Rattus norvegicus Atp5f1c (ATP synthase F(1) complex subunit gamma, mitochondrial)

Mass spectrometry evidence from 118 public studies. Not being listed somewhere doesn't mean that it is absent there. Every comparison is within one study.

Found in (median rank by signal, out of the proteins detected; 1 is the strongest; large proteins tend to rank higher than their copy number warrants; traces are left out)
* atrial cardiomyocytes | #29 of 4400 (1 study)
* kidney tubules | #45 of 5900 (1 study)
* lateral septum | #43 of 3800 (1 study)
* heart left ventricle | #49 of 3300 (5 studies, 31 to 200)
* glomerulus | #77 of 6200 (1 study)
* right ventricle | #35 of 1000 (1 study)
* heart | #57 of 2000 (12 studies, middle half 53 to 72)
* nucleus accumbens | #110 of 5900 (2 studies, 99 to 110)
* cerebral cortex | #88 of 3900 (1 study)
* cerebellar white matter | #110 of 4900 (1 study)
* kidney | #110 of 4000 (6 studies, 55 to 160)
* cerebellum molecular layer | #130 of 5100 (1 study)
* primary hepatocytes | #85 of 2200 (1 study)
* frontal cortex | #160 of 5800 (2 studies, 79 to 250)
* medial amygdala | #140 of 4500 (1 study)
* heart ventricle | #100 of 2100 (1 study)
* muscle | #85 of 1400 (1 study)
* cardiomyocytes | #140 of 3500 (4 studies, 49 to 210)
* skeletal muscle | #130 of 2600 (2 studies, 83 to 180)
* brain | #140 of 2800 (7 studies, 86 to 270)
* trigeminal ganglion | #180 of 4800 (1 study)
* hippocampus | #180 of 4200 (10 studies, middle half 140 to 220)
* Sertoli cells | #180 of 4400 (1 study)
* primitive heart tube | #240 of 7100 (1 study)
* spinal cord | #210 of 5500 (4 studies, 150 to 280)
* cultured neuronal cells | #240 of 6300 (1 study)
* neocortex | #180 of 3300 (1 study)
* spermatocytes | #210 of 4300 (1 study)
* oligodendrocyte precursor cells | #190 of 3400 (1 study)
* neurointermediate lobe of pituitary | #310 of 7400 (2 studies, 260 to 350)
* visual cortex | #160 of 1900 (1 study)
* liver | #200 of 2900 (12 studies, middle half 160 to 240)
* spermatids | #240 of 4200 (1 study)
* R28 cells | #240 of 4200 (1 study)
* bone marrow mesenchymal stromal cells | #340 of 7300 (1 study)
* cochlea | #180 of 2000 (1 study)
* medial prefrontal cortex | #290 of 4500 (1 study)
* heart primordium | #390 of 7200 (1 study)
* INS-1 cells | #340 of 5000 (1 study)
* plantaris muscle | #160 of 1100 (1 study)
* spinal dorsal horn | #200 of 1700 (1 study)
* tibialis anterior muscle | #130 of 640 (1 study)
* ependymal cells | #180 of 1100 (1 study)
* testis | #320 of 3000 (4 studies, 230 to 400)
* prostate | #380 of 3900 (1 study)
* thymus | #380 of 3800 (1 study)
* NR8383 cells | #390 of 3700 (2 studies, 330 to 450)
* biotube graft | #260 of 1600 (1 study)
* colon | #300 of 1800 (1 study)
* cardiomyocyte-neuron co-culture | #350 of 2500 (1 study)
* gastrocnemius muscle | #140 of 400 (1 study)
* INS-1 832/13 cells | #440 of 3200 (1 study)
* ovary | #400 of 2400 (1 study)
* PC12 cells | #520 of 3600 (1 study)
* lung | #630 of 5100 (3 studies, 510 to 850)
* RCS cells | #590 of 3400 (1 study)
* spleen | #520 of 2600 (1 study)
* blood | #390 of 1400 (1 study)
* cortical neurons | #740 of 4700 (1 study)
* retina | #290 of 690 (1 study)
* cardiac fibroblasts | #600 of 2800 (1 study)
* astrocytes | #700 of 3700 (1 study)
* submandibular gland | #820 of 4700 (1 study)
* NR8383 macrophages | #490 of 1300 (1 study)
* INS-1E cells | #1200 of 6300 (2 studies, 200 to 2200)
* skin | #480 of 780 (1 study)
* C6 cells | #650 of 1300 (1 study)

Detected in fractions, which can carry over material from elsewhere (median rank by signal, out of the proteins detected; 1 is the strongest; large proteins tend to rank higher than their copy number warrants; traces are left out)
* right ventricle, mitochondria | #18 of 2500 (1 study)
* kidney, mitochondria | #18 of 810 (1 study)
* frontal cortex, synaptosomes | #130 of 6700 (1 study)
* hippocampus, synaptosomes | #79 of 2100 (1 study)
* heart, mitochondria | #52 of 790 (1 study)
* striatum, membranes | #93 of 2400 (1 study)
* hippocampus, synaptoneurosomes | #210 of 3800 (1 study)
* cardiomyocytes, membranes and myofilaments | #180 of 1500 (1 study)
* liver, microsomes | #350 of 5400 (1 study)
* forebrain, postsynaptic density lattice | #92 of 360 (1 study)
* spleen, extracellular matrix extract | #120 of 480 (1 study)
* prefrontal cortex, synaptosomes | #260 of 1800 (1 study)
* cultured neurons, membranes | #330 of 2300 (1 study)
* prefrontal cortex, cytosol | #270 of 1200 (2 studies, 260 to 270)
* prefrontal cortex, non-synaptic mitochondria | #260 of 960 (1 study)
* INS-1E cells, membranes | #1200 of 9300 (1 study)

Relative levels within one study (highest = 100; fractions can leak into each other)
* heart 100, skeletal muscle 61, kidney 34, brain 28, down to spleen 4
* kidney 100, skeletal muscle 57, testis 19, lung 12
* kidney 100, brain 71, liver 59, testis 24
* fractions of INS-1E cells: membranes 100, whole 39, nucleus 10

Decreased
* liver of male Sprague-Dawley rats; pork protein diet vs casein diet: 1.9× (n=10)

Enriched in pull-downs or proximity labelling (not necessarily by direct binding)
* anti-AKAP2 immunoprecipitations from primary rat cardiac fibroblasts; AKAP2 immunoprecipitation vs control IgG: 2.1× (n=3)
* anti-HA pull-downs from rat INS-1E cells; Tent5a wild-type pull-down vs uninduced control pull-down: 4.7× (n=4)
* anti-HA pull-downs from rat INS-1E cells; catalytically inactive Tent5a M1 pull-down vs uninduced control pull-down: 6.8× (n=4)
* RFP-Trap pull-downs from neonatal rat ventricular myocytes; PDE3A1-mCherry pull-down vs mCherry alone: 2.7× (n=3)

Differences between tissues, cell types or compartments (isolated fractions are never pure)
* Rattus norvegicus brain; synaptic vesicle fraction vs synaptosome fraction: 370× lower (n=3)
* Rattus norvegicus; cardiac fibroblasts vs cardiomyocytes: 3.6× lower (n=3)
* Rattus norvegicus; kidney vs lung: 7.3× higher (n=8, technical repeats)
* Rattus norvegicus; kidney vs liver: 1.6× higher (n=3)
* Rattus norvegicus; tubules vs glomeruli, after ex vivo perifusion: 2.5× higher (n=3)
* Rattus norvegicus; lung vs kidney: 8.9× lower (n=4)
* Rattus norvegicus; skeletal muscle vs liver, both fresh frozen: 2.6× higher (n=4)
* Rattus norvegicus; leg muscle vs kidney: 1.6× lower (n=4)
* Rattus norvegicus; testis vs liver, both fresh frozen: 2.8× lower (n=4)
* Rattus norvegicus; testis vs kidney: 5× lower (n=4)
* Rattus norvegicus; testis vs liver: 2.4× lower (n=3)